== MMP12 – Macrophage metalloelastase in Homo sapiens ==

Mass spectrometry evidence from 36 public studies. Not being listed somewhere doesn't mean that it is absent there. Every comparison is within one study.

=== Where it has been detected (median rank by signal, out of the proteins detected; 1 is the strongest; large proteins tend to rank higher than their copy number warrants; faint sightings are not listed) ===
  arterial media  #99 of 670 (1 study)
  carotid atherosclerotic plaque  #510 of 3000 (2 studies, 250 to 770)
  mural thrombus  #410 of 1700 (1 study)
  gingival crevicular fluid (Homo sapiens with microbial community)  #620 of 2500 (1 study)
  microglia  #1300 of 7200 (1 study)
  femoral artery  #1000 of 3600 (1 study)
  lung tumor  #1500 of 6600 (3 studies, 1400 to 1600)
  craniopharyngioma  #1100 of 3600 (1 study)
  decidua  #810 of 1900 (1 study)
  liver metastasis  #1900 of 7000 (1 study)
  lung  #2700 of 9800 (2 studies, 900 to 4500)
  skin  #2100 of 3400 (1 study)
  rectal cancer  #2500 of 4000 (1 study)
  head and neck squamous cell carcinoma tumor  #3800 of 9200 (1 study)
  placenta barrier model  #3400 of 7000 (1 study)
  urinary bladder  #2800 of 4600 (1 study)
  high-grade glioma  #2900 of 4600 (1 study)
  colorectal tumor  #4300 of 8000 (2 studies, 4000 to 4500)
  pancreatic tumor  #4800 of 8200 (2 studies, 3600 to 6100)
  melanoma  #5000 of 7300 (1 study)

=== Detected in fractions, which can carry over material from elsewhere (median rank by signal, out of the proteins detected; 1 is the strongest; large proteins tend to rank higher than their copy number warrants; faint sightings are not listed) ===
  HaCaT cells, culture medium  #280 of 1200 (2 studies, 170 to 380)
  carotid atherosclerotic plaque, extracellular vesicles  #270 of 1100 (1 study)

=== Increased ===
  colon tumour vs non-tumour mucosa [extracellular vesicles isolated from the interstitium of human colon tissue]: 12x (n=10)
  aneurysm tissue without thrombus vs control aorta [infrarenal abdominal aorta tissue from human adults]: 45x (n=5)
  LPS (24 h) vs unstimulated [human iPSC-derived macrophages (KOLF2 line) differentiated in culture]: 3.3x (n=3)
  lung tumor vs normal tumor-adjacent tissue [lung tissue of non-small cell lung cancer patients]: 3.9x (n=25)
  signet ring carcinoma cells vs non-cancerous epithelial cells [laser-microdissected cells from formalin-fixed prostate tissue of a patient with signet ring cell carcinoma]: quantified only in signet ring cells (n=3)

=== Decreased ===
  term vs second trimester gestation [extracellular vesicles isolated from human amniotic fluid]: 3.4x (n=6)
  M2 macrophages vs monocytes [monocyte-derived myeloid cells from healthy human blood donors vs monocytes from healthy human blood donors]: 2.5x (n=3)
  CAF-induced MDSC vs immature dendritic cells [monocyte-derived myeloid cells from healthy human blood donors]: quantified only in Immature DC (n=3)
  MVA infection (12 h) vs mock-infected (12 h) [PMA-differentiated human THP-1 macrophages]: 2.8x (n=2)
  MVA infection with cytosine arabinoside (12 h) vs mock-infected (12 h) [PMA-differentiated human THP-1 macrophages]: 2.5x (n=2)

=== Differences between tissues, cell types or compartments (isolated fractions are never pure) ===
  immune-enriched vs tumor-enriched cellular neighborhood [archival FFPE triple-negative breast cancer tissue, laser-microdissected cellular neighborhoods]: quantified only in immune-enriched (n=4)